wis2, 40 kDa peptidyl-prolyl cis-trans isomerase, Schizosaccharomyces pombe

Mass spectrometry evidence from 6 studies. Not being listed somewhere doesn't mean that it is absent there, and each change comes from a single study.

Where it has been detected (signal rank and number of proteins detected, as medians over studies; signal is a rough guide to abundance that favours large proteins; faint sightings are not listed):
  cultured cells: rank 350 of 1800 (4 studies, 170 to 490)

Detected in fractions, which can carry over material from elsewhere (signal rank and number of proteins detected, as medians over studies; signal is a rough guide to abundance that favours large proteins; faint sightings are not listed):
  cultured cells, culture medium: rank 330 of 2800 (1 study)

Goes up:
  phosphate starvation for 12 h vs phosphate-replete medium, in culture medium of Schizosaccharomyces pombe cells grown in defined synthetic medium for 12 h: 2.2× (n=3)

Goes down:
  phosphate-free medium for 8 h vs before starvation, in Schizosaccharomyces pombe whole-cell lysates: 1.5×
  phosphate-free medium for 12 h vs before starvation, in Schizosaccharomyces pombe whole-cell lysates: 1.6×
  phosphate-free medium for 24 h vs before starvation, in Schizosaccharomyces pombe whole-cell lysates: 1.8×